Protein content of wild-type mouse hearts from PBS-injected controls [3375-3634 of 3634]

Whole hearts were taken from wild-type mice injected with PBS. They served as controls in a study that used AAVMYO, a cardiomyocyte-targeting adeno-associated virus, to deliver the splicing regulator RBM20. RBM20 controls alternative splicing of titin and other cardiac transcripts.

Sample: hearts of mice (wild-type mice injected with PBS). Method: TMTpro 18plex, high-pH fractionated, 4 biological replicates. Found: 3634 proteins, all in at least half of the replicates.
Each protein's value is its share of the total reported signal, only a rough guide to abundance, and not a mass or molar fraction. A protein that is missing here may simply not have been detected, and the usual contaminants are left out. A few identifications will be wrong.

rank	gene	amount (ppm)
3375	Ndufaf8	6
3376	Carhsp1	5.9
3377	Tbcc	5.9
3378	Gns	5.9
3379	Smap2	5.9
3380	Tnc	5.9
3381	Paip1	5.9
3382	Sqstm1	5.9
3383	Pes1	5.9
3384	Prkag2	5.8
3385	Cdc42ep1	5.8
3386	Cpsf3	5.8
3387	Prcp	5.8
3388	Kcmf1	5.8
3389	Phospho1	5.8
3390	Serping1	5.8
3391	Larp4b	5.8
3392	Dab2ip	5.8
3393	Gtpbp4	5.7
3394	Pvr	5.7
3395	Mtmr1	5.7
3396	Lman2l	5.7
3397	Lsmem1	5.7
3398	Q8C5K5	5.7
3399	P01644	5.6
3400	Ppp6r2	5.6
3401	Scrn2	5.6
3402	Pofut2	5.6
3403	Lyz2	5.6
3404	Steap4	5.6
3405	Scfd2	5.5
3406	Pitpnc1	5.5
3407	F5	5.5
3408	Ddx20	5.4
3409	Tbc1d22a	5.4
3410	Triobp	5.4
3411	Pde4dip	5.4
3412	Trmt10c	5.4
3413	Cox10	5.4
3414	Mbd2	5.4
3415	Nfkb1	5.3
3416	Arfgap3	5.3
3417	Rabgef1	5.2
3418	Prkar2b	5.2
3419	Wdr91	5.2
3420	Lyar	5.2
3421	Sms	5.2
3422	Zpr1	5.1
3423	Dnajb1	5.1
3424	Xpnpep1	5
3425	Stard7	5
3426	Usp13	5
3427	Gnb4	5
3428	Fnbp1	5
3429	Tapt1	5
3430	Ptcd1	5
3431	Zc3h14	4.9
3432	Jcad	4.9
3433	Thbd	4.9
3434	Alkbh7	4.9
3435	Jpt1	4.9
3436	Scaf4	4.9
3437	Abhd5	4.9
3438	Ebna1bp2	4.8
3439	Ehd3	4.8
3440	Txlna	4.8
3441	Ogfod3	4.8
3442	Frmd8	4.8
3443	Strn4	4.8
3444	Ptpn9	4.7
3445	Plscr3	4.7
3446	Naa10	4.7
3447	Ngp	4.7
3448	Ap1s1	4.6
3449	Stk26	4.6
3450	Polr1b	4.6
3451	Arhgef17	4.6
3452	Cherp	4.6
3453	Tap2	4.6
3454	Crot	4.6
3455	Eif6	4.5
3456	Fam177a1	4.5
3457	Gucy1a2	4.5
3458	Syngap1	4.5
3459	Mettl17	4.4
3460	Plcd1	4.4
3461	Nt5c3b	4.4
3462	Slc25a19	4.4
3463	Lztfl1	4.4
3464	Sipa1l2	4.4
3465	Irf3	4.3
3466	Spryd7	4.3
3467	Uba6	4.3
3468	Plpp1	4.3
3469	Sptbn2	4.3
3470	Gpaa1	4.3
3471	Bltp2	4.3
3472	Sort1	4.3
3473	Tmem126b	4.3
3474	Lrrc2	4.3
3475	Cd99l2	4.3
3476	Aaas	4.2
3477	Cryzl2	4.2
3478	Apol11a	4.2
3479	Gabarapl2	4.2
3480	Gbp5	4.2
3481	Cul7	4.2
3482	Cpsf2	4.1
3483	Aspscr1	4.1
3484	H2ac21	4.1
3485	Nisch	4.1
3486	Gbp3	4.1
3487	Thoc5	4.1
3488	Myom3	4.1
3489	Vamp3	4
3490	Mras	4
3491	Exosc5	4
3492	Col2a1	4
3493	Myh4	4
3494	Ppm1g	4
3495	Vps26b	4
3496	Snx7	4
3497	Dpp4	4
3498	Wwox	3.9
3499	Rapgef1	3.9
3500	Stat6	3.9
3501	Mad1l1	3.9
3502	Cyp2f2	3.9
3503	Kif16b	3.9
3504	Glipr2	3.9
3505	Pbrm1	3.9
3506	C5	3.8
3507	Tbc1d17	3.8
3508	Hsd17b7	3.8
3509	Tubgcp2	3.7
3510	Vamp7	3.7
3511	Irag1	3.7
3512	Dyrk1a	3.7
3513	Nckipsd	3.7
3514	Irgm2	3.7
3515	Fam114a1	3.7
3516	Pex1	3.7
3517	Pla2g4f	3.7
3518	Enpp3	3.6
3519	Usp7	3.6
3520	Ppme1	3.6
3521	Pelp1	3.6
3522	Sulf2	3.5
3523	Mat2b	3.5
3524	Cars1	3.5
3525	Kdm1a	3.5
3526	Naa35	3.5
3527	Stx5	3.5
3528	Gramd4	3.5
3529	Nop2	3.4
3530	Nufip2	3.3
3531	Atp6ap1	3.3
3532	G6pdx	3.3
3533	Ctc1	3.3
3534	Kif13a	3.2
3535	Sesn1	3.2
3536	Skic3	3.2
3537	Stag2	3.2
3538	Nefl	3.2
3539	Rpl22l1	3.2
3540	Lsm8	3.1
3541	Apod	3.1
3542	Phyhd1	3.1
3543	Fryl	3.1
3544	Myl11	3.1
3545	Mast2	3.1
3546	Kifbp	3.1
3547	Uba5	3
3548	Snx18	3
3549	Plxna4	3
3550	Pitpnm1	3
3551	RtcA	3
3552	Cdk16	3
3553	Marchf5	3
3554	Zfyve19	3
3555	Pcolce	3
3556	Dhrs13	2.9
3557	Arhgef40	2.9
3558	Wars2	2.9
3559	Arhgap21	2.8
3560	Uba7	2.8
3561	Ago3	2.8
3562	Mbp	2.8
3563	Vps41	2.7
3564	Itpr1	2.7
3565	Ifit1	2.7
3566	Adck5	2.7
3567	Lrg1	2.7
3568	Tp53bp1	2.6
3569	Dock9	2.6
3570	Cstf3	2.5
3571	Dlgap4	2.5
3572	Celf2	2.5
3573	Nagk	2.5
3574	Cwc22	2.5
3575	Ppp6r1	2.5
3576	Cyria	2.4
3577	Chlsn	2.3
3578	Klkb1	2.3
3579	Qsox1	2.2
3580	Dmxl1	2.2
3581	Smpd4	2.2
3582	Erbin	2.2
3583	Llgl1	2.2
3584	Ubxn1	2.2
3585	Plek	2.2
3586	Dusp28	2.1
3587	Thoc6	2.1
3588	Tubgcp6	2.1
3589	Epha6	2
3590	Gemin5	2
3591	Rbm12	2
3592	F3	1.9
3593	Caskin2	1.9
3594	Mocs1	1.9
3595	Atp9a	1.8
3596	Tyk2	1.8
3597	Gm8251	1.8
3598	Slco3a1	1.8
3599	Plcg1	1.8
3600	F830016B08Rik	1.8
3601	Cdkl5	1.7
3602	Ncbp1	1.6
3603	Pik3cb	1.6
3604	Hexb	1.6
3605	Dennd5a	1.6
3606	L1cam	1.6
3607	Apob	1.5
3608	Vezt	1.5
3609	Mcl1	1.5
3610	Vps50	1.5
3611	Polr2j	1.4
3612	Slc29a1	1.4
3613	Selenom	1.4
3614	Polr2c	1.3
3615	Wdr81	1.3
3616	Ptk2	1.3
3617	Krt18	1.1
3618	Acap2	1.1
3619	Arhgef1	1.1
3620	Ube4a	1.1
3621	Loxl2	1.1
3622	Ei24	1
3623	Fdx2	1
3624	Csnk2a2	1
3625	Comp	1
3626	Tfb2m	0.99
3627	Gm10334	0.98
3628	Hip1r	0.96
3629	Map3k5	0.92
3630	Raf1	0.87
3631	Agpat1	0.87
3632	Crtc3	0.74
3633	Klhl31	0.73
3634	Dapk3	0.52